Title: Fatty-acid peroxygenase (cypC), Bacillus subtilis

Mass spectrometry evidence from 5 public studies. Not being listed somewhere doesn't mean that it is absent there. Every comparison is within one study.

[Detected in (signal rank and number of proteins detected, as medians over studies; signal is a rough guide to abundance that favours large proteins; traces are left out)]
• spores: rank 610 of 1300 (1 study)
• spores and germinating cells: rank 870 of 1500 (1 study)
• pellicle biofilm: rank 1200 of 2500 (1 study)

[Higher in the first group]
• 3% ethanol (60 min) vs untreated, in Bacillus subtilis PY79 wild-type cells: quantified only in WT ethanol (n=3)
• 15 min at 54 °C vs before heat shock, wild type, in Bacillus subtilis cultures grown in LB medium at 37 °C: 4.5x (n=3)
• 30 min at 54 °C vs before heat shock, wild type, in Bacillus subtilis cultures grown in LB medium at 37 °C: 4x (n=3)
• 30 min at 54 °C vs before heat shock, ymcA deletion, in Bacillus subtilis cultures grown in LB medium at 37 °C: 3.9x (n=3)

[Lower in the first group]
• 32 h vs 8 h of biofilm growth, in pellicle biofilm of Bacillus subtilis NCIB 3610: 28x (n=3)